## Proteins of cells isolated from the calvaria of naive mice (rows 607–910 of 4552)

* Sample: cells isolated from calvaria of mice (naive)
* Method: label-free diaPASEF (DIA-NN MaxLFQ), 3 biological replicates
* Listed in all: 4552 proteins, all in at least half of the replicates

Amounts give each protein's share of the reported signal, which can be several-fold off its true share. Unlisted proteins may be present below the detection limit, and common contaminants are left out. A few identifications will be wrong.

Ubiquitin-like modifier-activating enzyme 1 (Uba1): 230 ppm; Nuclear pore complex protein Nup98-Nup96 (Nup98): 220 ppm; ATP synthase peripheral stalk subunit b, mitochondrial (Atp5pb): 220 ppm; ELAV-like protein 1 (Elavl1): 220 ppm; NADH dehydrogenase [ubiquinone] iron-sulfur protein 2, mitochondrial (Ndufs2): 220 ppm; Insulin-like growth factor-binding protein 6 (Igfbp6): 220 ppm; DNA replication licensing factor MCM2 (Mcm2): 220 ppm; Phospholipase B-like 1 (Plbd1): 220 ppm; Lamin-B2 (Lmnb2): 220 ppm; Protein CREG1 (Creg1): 220 ppm; Rho family-interacting cell polarization regulator 2 (Ripor2): 220 ppm; Hepatocyte growth factor (Hgf): 220 ppm; Neutrophil cytosol factor 4 (Ncf4): 220 ppm; Proteasome subunit alpha type-8 (Psma8/Psma7): 220 ppm; Spliceosome RNA helicase Ddx39b (Ddx39b): 220 ppm; 14-3-3 protein gamma (Ywhag): 220 ppm; Activator of 90 kDa heat shock protein ATPase homolog 1 (Ahsa1): 220 ppm; Inter-alpha-trypsin inhibitor heavy chain H1 (Itih1): 220 ppm; HECT and RLD domain-containing E3 ubiquitin protein ligase family member 1 (Herc1): 220 ppm; STE20-like serine/threonine-protein kinase (Slk): 220 ppm.
RuvB-like 1 (Ruvbl1): 220 ppm; Transcription intermediary factor 1-beta (Trim28): 220 ppm; Peroxisomal ATPase PEX1 (Pex1): 220 ppm; Argininosuccinate synthase (Ass1): 220 ppm; EF-hand domain-containing protein D2 (Efhd2): 220 ppm; Rab-like protein 2A (Rabl2): 220 ppm; RNA-binding motif protein, X chromosome (Rbmx): 220 ppm; ATP synthase peripheral stalk subunit OSCP, mitochondrial (Atp5po): 220 ppm; Membrane-associated progesterone receptor component 1 (Pgrmc1): 220 ppm; Histidine--tRNA ligase, cytoplasmic (Hars1): 220 ppm; Rho GTPase-activating protein 35 (Arhgap35): 220 ppm; Serine hydroxymethyltransferase, mitochondrial (Shmt2): 210 ppm; D-dopachrome decarboxylase (Ddt): 210 ppm; eIF5-mimic protein 2 (Bzw1): 210 ppm; BTB/POZ domain-containing protein KCTD12 (Kctd12): 210 ppm; Cytochrome b-c1 complex subunit 9 (Uqcr10): 210 ppm; Small ribosomal subunit protein uS12 (Rps23): 210 ppm; 26S proteasome regulatory subunit 6B (Psmc4): 210 ppm; Collagen alpha-1(VI) chain (Col6a1): 210 ppm; Serine/threonine-protein kinase STK11 (Stk11): 210 ppm.
Basigin (Bsg): 210 ppm; Eukaryotic translation initiation factor 3 subunit E (Eif3e): 210 ppm; Dipeptidyl peptidase 3 (Dpp3): 210 ppm; DNA replication licensing factor MCM6 (Mcm6): 210 ppm; NADH-cytochrome b5 reductase 3 (Cyb5r3): 210 ppm; Cytochrome b-c1 complex subunit 7 (Uqcrb): 210 ppm; Insulin-like growth factor 2 (Igf2): 210 ppm; Prostaglandin E synthase 3 (Ptges3): 210 ppm; MICOS complex subunit Mic60 (Immt): 210 ppm; Oxygen-dependent coproporphyrinogen-III oxidase, mitochondrial (Cpox): 210 ppm; Chemokine subfamily B Cys-X-Cys (Ppbp): 210 ppm; Glutathione S-transferase omega-1 (Gsto1): 210 ppm; Apoptosis inhibitor 5 (Api5): 210 ppm; Immunoglobulin kappa chain variable 6-17 (Igkv6-17): 210 ppm; EH domain-containing protein 1 (Ehd1): 210 ppm; Serine/threonine-protein phosphatase 2A activator (Ptpa): 210 ppm; AP-2 complex subunit mu (Ap2m1): 210 ppm; Androglobin (Adgb): 210 ppm; DNA replication licensing factor MCM4 (Mcm4): 210 ppm; Trifunctional purine biosynthetic protein adenosine-3 (Gart): 210 ppm.
Sarcoplasmic/endoplasmic reticulum calcium ATPase 3 (Atp2a3): 210 ppm; AN1-type zinc finger protein 1 (Zfand1): 210 ppm; Endoplasmic reticulum resident protein 44 (Erp44): 210 ppm; Ubiquitin carboxyl-terminal hydrolase 5 (Usp5): 210 ppm; Mitogen-activated protein kinase 3 (Mapk3): 210 ppm; Vacuolar protein sorting-associated protein 35 (Vps35): 210 ppm; Family with sequence similarity 184, member A (Fam184a): 200 ppm; Dolichyl-diphosphooligosaccharide--protein glycosyltransferase subunit DAD1 (Dad1): 200 ppm; Programmed cell death 6-interacting protein (Pdcd6ip): 200 ppm; Ribonuclease inhibitor (Rnh1): 200 ppm; Ras-related protein Rab-6A (Rab6a/Rab6b): 200 ppm; Ankyrin-1 (Ank1): 200 ppm; Poly(rC)-binding protein 3 (Pcbp3/Pcbp1/Pcbp2): 200 ppm; NHP2-like protein 1 (Snu13): 200 ppm; Serine/arginine-rich splicing factor 7 (Srsf7): 200 ppm; Persulfide dioxygenase ETHE1, mitochondrial (Ethe1): 200 ppm; Cytochrome c oxidase subunit 7C, mitochondrial (Cox7c): 200 ppm; Macrophage-capping protein (Capg): 200 ppm; Nucleosome assembly protein 1-like 1 (Nap1l1): 200 ppm; Uroporphyrinogen decarboxylase (Urod): 200 ppm.
ATP-citrate synthase (Acly): 200 ppm; Enhancer of rudimentary homolog (Erh): 200 ppm; Protein Shroom3 (Shroom3): 200 ppm; Ribose-5-phosphate isomerase (Rpia): 200 ppm; CD44 antigen (Cd44): 200 ppm; Integrin beta-1 (Itgb1): 200 ppm; FACT complex subunit SSRP1 (Ssrp1): 200 ppm; Eukaryotic translation initiation factor 3 subunit C (Eif3c): 200 ppm; NADPH--cytochrome P450 reductase (Por): 200 ppm; Pachytene checkpoint protein 2 homolog (Trip13): 200 ppm; Probable E3 ubiquitin-protein ligase IRF2BPL (Irf2bpl): 200 ppm; ATP synthase peripheral stalk subunit F6, mitochondrial (Atp5pf): 200 ppm; Synaptic vesicle membrane protein VAT-1 homolog (Vat1): 200 ppm; Cytochrome b-245 light chain (Cyba): 200 ppm; Calponin-2 (Cnn2): 200 ppm; Calumenin (Calu): 200 ppm; Peptidyl-prolyl cis-trans isomerase FKBP4 (Fkbp4): 200 ppm; Platelet-activating factor acetylhydrolase IB subunit alpha2 (Pafah1b2): 200 ppm; Hypoxia up-regulated protein 1 (Hyou1): 200 ppm; Hydroxyacylglutathione hydrolase, mitochondrial (Hagh): 200 ppm.
Kinesin heavy chain isoform 5A (Kif5a): 200 ppm; Carbohydrate sulfotransferase 3 (Chst3): 200 ppm; Heterogeneous nuclear ribonucleoprotein A0 (Hnrnpa0): 200 ppm; Coronin-7 (Coro7): 190 ppm; Proteasome activator complex subunit 2 (Psme2): 190 ppm; Solute carrier family 2, facilitated glucose transporter member 3 (Slc2a3): 190 ppm; Polypyrimidine tract-binding protein 1 (Ptbp1): 190 ppm; Rho GTPase-activating protein 1 (Arhgap1): 190 ppm; 4-trimethylaminobutyraldehyde dehydrogenase (Aldh9a1): 190 ppm; Prothrombin (F2): 190 ppm; Splicing factor 3B subunit 3 (Sf3b3): 190 ppm; Myosin-11 (Myh11): 190 ppm; Mitogen-activated protein kinase kinase kinase 15 (Map3k15/Map3k5): 190 ppm; Cartilage oligomeric matrix protein (Comp): 190 ppm; ATP synthase F(0) complex subunit e, mitochondrial (Atp5me): 190 ppm; Pyruvate dehydrogenase E1 component subunit beta, mitochondrial (Pdhb): 190 ppm; RNA-binding protein 25 (Rbm25): 190 ppm; Electron transfer flavoprotein subunit alpha, mitochondrial (Etfa): 190 ppm; Tropomodulin-3 (Tmod3): 190 ppm; Proteasome subunit beta type-8 (Psmb8): 190 ppm.
Exportin-2 (Cse1l): 190 ppm; Solute carrier family 25 member 3 (Slc25a3): 190 ppm; Cytosolic non-specific dipeptidase (Cndp2): 190 ppm; Vesicle-fusing ATPase (Nsf): 190 ppm; Dual specificity calcium/calmodulin-dependent 3',5'-cyclic nucleotide phosphodiesterase 1A (Pde1a): 190 ppm; Adenylosuccinate synthetase isozyme 2 (Adss2): 190 ppm; Probable ATP-dependent RNA helicase DDX17 (Ddx17): 190 ppm; Protein mago nashi homolog (Magoh/Magohb): 190 ppm; Protein kinase C delta type (Prkcd): 190 ppm; Dolichyl-diphosphooligosaccharide--protein glycosyltransferase subunit 2 (Rpn2): 190 ppm; Eukaryotic translation initiation factor 4E (Eif4e): 180 ppm; Adenosine deaminase (Ada): 180 ppm; Polypyrimidine tract-binding protein 3 (Ptbp3): 180 ppm; ATP-dependent RNA helicase DHX15 (Dhx15): 180 ppm; E3 ubiquitin-protein ligase TRIP12 (Trip12): 180 ppm; Vasodilator-stimulated phosphoprotein (Vasp): 180 ppm; Coatomer subunit beta' (Copb2): 180 ppm; Translationally-controlled tumor protein (Tpt1): 180 ppm; Complement component 1 Q subcomponent-binding protein, mitochondrial (C1qbp): 180 ppm; 26S proteasome non-ATPase regulatory subunit 2 (Psmd2): 180 ppm.
Cytochrome b-c1 complex subunit 6, mitochondrial (Uqcrh): 180 ppm; Nectin-4 (Nectin4): 180 ppm; NALCN channel auxiliary factor 1 (Nalf1): 180 ppm; Thyroid hormone receptor-associated protein 3 (Thrap3): 180 ppm; Centromere protein I (Cenpi): 180 ppm; Nuclear transport factor 2 (Nutf2): 180 ppm; Serine/threonine-protein phosphatase 2A 65 kDa regulatory subunit A alpha isoform (Ppp2r1a): 180 ppm; Beta-2-glycoprotein 1 (Apoh): 180 ppm; Cell surface hyaluronidase (Cemip2): 180 ppm; Creatine kinase B-type (Ckb): 180 ppm; Coagulation factor X (F10): 180 ppm; Heterogeneous nuclear ribonucleoprotein H (Hnrnph1): 180 ppm; Growth factor receptor-bound protein 2 (Grb2): 180 ppm; Splicing factor U2AF 35 kDa subunit (U2af1): 180 ppm; Hepatocyte growth factor activator serine protease (Hgfac): 180 ppm; Prostaglandin reductase 1 (Ptgr1): 180 ppm; Splicing factor 3B subunit 2 (Sf3b2): 180 ppm; Plectin (Plec): 180 ppm; Bifunctional phosphoribosylaminoimidazole carboxylase/phosphoribosylaminoimidazole succinocarboxamide synthetase (Paics): 180 ppm; LIM and SH3 domain protein 1 (Lasp1): 180 ppm.
Asparagine--tRNA ligase, cytoplasmic (Nars1): 180 ppm; Hepatoma-derived growth factor (Hdgf): 180 ppm; V-type proton ATPase subunit B, brain isoform (Atp6v1b2): 180 ppm; PH and SEC7 domain-containing protein 2 (Psd2): 180 ppm; Putative ATP-dependent RNA helicase Pl10 (D1Pas1/Ddx3y/Ddx3x): 180 ppm; Bifunctional polynucleotide phosphatase/kinase (Pnkp): 180 ppm; Uncharacterized protein C3orf62 homolog (Q9D9C7): 180 ppm; 26S proteasome non-ATPase regulatory subunit 14 (Psmd14): 180 ppm; Ras-related protein Rab-5C (Rab5c): 180 ppm; 26S proteasome non-ATPase regulatory subunit 13 (Psmd13): 180 ppm; Prohibitin-2 (Phb2): 180 ppm; Ras-related protein Rab-10 (Rab10): 180 ppm; Teneurin-1 (Tenm1): 180 ppm; H-2 class II histocompatibility antigen, A-D beta chain (H2-Ab1): 180 ppm; CAAX prenyl protease 1 homolog (Zmpste24): 180 ppm; UDP-N-acetylhexosamine pyrophosphorylase-like protein 1 (Uap1l1): 180 ppm; Mast cell protease 8 (Mcpt8): 180 ppm; Protein transport protein Sec61 subunit beta (Sec61b): 180 ppm; Nucleobindin-1 (Nucb1): 180 ppm; E3 ubiquitin-protein ligase RNF213 (Rnf213): 180 ppm.
Nipsnap homolog 3A (Nipsnap3a): 180 ppm; RNA-binding protein Raly (Raly): 180 ppm; Ganglioside GM2 activator (Gm2a): 180 ppm; Sarcoplasmic/endoplasmic reticulum calcium ATPase 2 (Atp2a2): 180 ppm; SERPINE1 mRNA-binding protein 1 (Serbp1): 180 ppm; Microtubule-associated protein RP/EB family member 1 (Mapre1): 180 ppm; Glutamine amidotransferase-like class 1 domain-containing protein 3, mitochondrial (Gatd3): 170 ppm; Fibrinogen gamma chain (Fgg): 170 ppm; Tapasin (Tapbp): 170 ppm; Nesprin-1 (Syne1): 170 ppm; EF-hand calcium-binding domain-containing protein 4A (Cracr2b): 170 ppm; Ras-related protein Rab-14 (Rab14): 170 ppm; Cytochrome b-c1 complex subunit 2, mitochondrial (Uqcrc2): 170 ppm; Zinc finger protein 809 (Zfp809): 170 ppm; E3 ubiquitin-protein ligase TRAIP (Traip): 170 ppm; Protein dpy-30 homolog (Dpy30): 170 ppm; Thioredoxin domain-containing protein 5 (Txndc5): 170 ppm; Complement component C7 (C7): 170 ppm; Splicing factor U2AF 65 kDa subunit (U2af2): 170 ppm; Putative RNA-binding protein 15B (Rbm15b): 170 ppm.
Superoxide dismutase [Mn], mitochondrial (Sod2): 170 ppm; Hypoxanthine-guanine phosphoribosyltransferase (Hprt1): 170 ppm; Lysosomal alpha-mannosidase (Man2b1): 170 ppm; Protein phosphatase 1A (Ppm1a): 170 ppm; SWI/SNF-related matrix-associated actin-dependent regulator of chromatin subfamily A member 1 (Smarca1/Smarca5): 170 ppm; Cleavage and polyadenylation specificity factor subunit 1 (Cpsf1): 170 ppm; GON-4-like protein (Gon4l): 170 ppm; Inosine-5'-monophosphate dehydrogenase 2 (Impdh2): 170 ppm; ATP synthase F(1) complex subunit epsilon, mitochondrial (Atp5f1e): 170 ppm; Hexokinase-1 (Hk1): 170 ppm; 26S proteasome regulatory subunit 8 (Psmc5): 170 ppm; Isocitrate dehydrogenase [NAD] subunit gamma 1, mitochondrial (Idh3g): 170 ppm; Tropomyosin alpha-1 chain (Tpm1): 170 ppm; MAGE family member E2 (Magee2): 170 ppm; Ferrochelatase, mitochondrial (Fech): 170 ppm; Calcyclin-binding protein (Cacybp): 170 ppm; 26S proteasome non-ATPase regulatory subunit 6 (Psmd6): 170 ppm; 26S proteasome regulatory subunit 6A (Psmc3): 170 ppm; Peptidyl-prolyl cis-trans isomerase D (Ppid): 170 ppm; Unconventional myosin-If (Myo1f): 170 ppm.
Heterochromatin protein 1-binding protein 3 (Hp1bp3): 170 ppm; Acid ceramidase (Asah1): 170 ppm; Aldehyde dehydrogenase family 3 member B1 (Aldh3b1): 170 ppm; Tyrosine-protein kinase CSK (Csk): 170 ppm; NADH dehydrogenase [ubiquinone] 1 alpha subcomplex subunit 13 (Ndufa13): 170 ppm; Transformer-2 protein homolog beta (Tra2b): 170 ppm; Neutral alpha-glucosidase C (Ganc): 170 ppm; Lysine--tRNA ligase (Kars1): 170 ppm; Malectin (Mlec): 170 ppm; SUMO-activating enzyme subunit 2 (Uba2): 170 ppm; Integrin beta-2-like protein (Itgb2l): 160 ppm; DNA damage-binding protein 1 (Ddb1): 160 ppm; BUB3-interacting and GLEBS motif-containing protein ZNF207 (Znf207): 160 ppm; Acyl-coenzyme A thioesterase 1 (Acot1/Acot2): 160 ppm; Pro-interleukin-16 (Il16): 160 ppm; Collagen alpha-1(II) chain (Col2a1): 160 ppm; Fibrinogen beta chain (Fgb): 160 ppm; Transcription elongation factor A protein 1 (Tcea1): 160 ppm; Coatomer subunit alpha (Copa): 160 ppm; Transmembrane emp24 domain-containing protein 5 (Tmed5): 160 ppm.
Proteasome subunit beta type-4 (Psmb4): 160 ppm; Cation-dependent mannose-6-phosphate receptor (M6pr): 160 ppm; Twinfilin-2 (Twf2): 160 ppm; Cadherin 19, type 2 (Cdh19): 160 ppm; NADH dehydrogenase [ubiquinone] 1 subunit C2 (Ndufc2): 160 ppm; cAMP-dependent protein kinase catalytic subunit alpha (Prkaca/Prkacb): 160 ppm; Monofunctional C1-tetrahydrofolate synthase, mitochondrial (Mthfd1l): 160 ppm; Acyl-protein thioesterase 2 (Lypla2): 160 ppm; Copine-1 (Cpne1): 160 ppm; Nuclear mitotic apparatus protein 1 (Numa1): 160 ppm; Nucleolar RNA helicase 2 (Ddx21): 160 ppm; Alpha-1,6-mannosyl-glycoprotein 2-beta-N-acetylglucosaminyltransferase (Mgat2): 160 ppm; Deoxyuridine 5'-triphosphate nucleotidohydrolase (Dut): 160 ppm; KH domain-containing, RNA-binding, signal transduction-associated protein 1 (Khdrbs1): 160 ppm; Glycogenin-1 (Gyg1): 160 ppm; Proteasome subunit beta type-3 (Psmb3): 160 ppm; Galectin-9 (Lgals9): 160 ppm; Vinculin/alpha-catenin family member 1 (Vinac1): 160 ppm; Nuclear pore membrane glycoprotein 210 (Nup210): 160 ppm; Delta-aminolevulinic acid dehydratase (Alad): 160 ppm.
Formin-like protein 1 (Fmnl1): 160 ppm; Succinate--CoA ligase [ADP-forming] subunit beta, mitochondrial (Sucla2): 160 ppm; Phosphoenolpyruvate carboxykinase [GTP], mitochondrial (Pck2): 160 ppm; Lymphocyte-specific protein 1 (Lsp1): 160 ppm; Signal transducer and activator of transcription 1 (Stat1): 160 ppm; NADH dehydrogenase [ubiquinone] iron-sulfur protein 3, mitochondrial (Ndufs3): 160 ppm; Serine/threonine-protein kinase PAK 2 (Pak2): 160 ppm; 26S proteasome regulatory subunit 4 (Psmc1): 160 ppm; Protein argonaute-2 (Ago2): 160 ppm; Tropomyosin alpha-4 chain (Tpm4): 160 ppm; Tyrosine-protein kinase Fgr (Fgr): 160 ppm; Nebulin (Neb): 160 ppm; Protein disulfide isomerase Creld1 (Creld1): 160 ppm; Exosome RNA helicase MTR4 (Mtrex): 160 ppm; Complement C5 (C5): 160 ppm; Biliverdin reductase A (Blvra): 160 ppm; Unconventional prefoldin RPB5 interactor (Uri1): 160 ppm; Ran GTPase-activating protein 1 (Rangap1): 160 ppm; Napsin-A (Napsa): 160 ppm; Alcohol dehydrogenase class-3 (Adh5): 160 ppm.
Malignant fibrous histiocytoma-amplified sequence 1 homolog (Mfhas1): 160 ppm; DNA replication licensing factor MCM5 (Mcm5): 160 ppm; Non-POU domain-containing octamer-binding protein (Nono): 160 ppm; 26S proteasome regulatory subunit 10B (Psmc6): 160 ppm; Unconventional myosin-Ig (Myo1g): 160 ppm; Programmed cell death protein 10 (Pdcd10): 160 ppm; Leucine-rich repeat-containing protein 59 (Lrrc59): 150 ppm; Bleomycin hydrolase (Blmh): 150 ppm; VPS9 domain-containing protein 1 (Vps9d1): 150 ppm; Methanethiol oxidase (Selenbp1): 150 ppm; Protein ERGIC-53 (Lman1): 150 ppm; Transmembrane protein 14C (Tmem14c): 150 ppm; Ras-related C3 botulinum toxin substrate 1 (Rac1): 150 ppm; NADH dehydrogenase [ubiquinone] flavoprotein 1, mitochondrial (Ndufv1): 150 ppm; Drebrin-like protein (Dbnl): 150 ppm; Exportin-1 (Xpo1): 150 ppm; Transforming protein RhoA (Rhoa): 150 ppm; Glutamyl aminopeptidase (Enpep): 150 ppm; Myotrophin (Mtpn): 150 ppm; Vesicle-associated membrane protein-associated protein B (Vapb): 150 ppm.
Signal peptidase complex catalytic subunit SEC11A (Sec11a): 150 ppm; Eukaryotic translation initiation factor 3 subunit H (Eif3h): 150 ppm; Alpha-synuclein (Snca): 150 ppm; Preferentially expressed antigen in melanoma-like protein 7 (Pramel7): 150 ppm.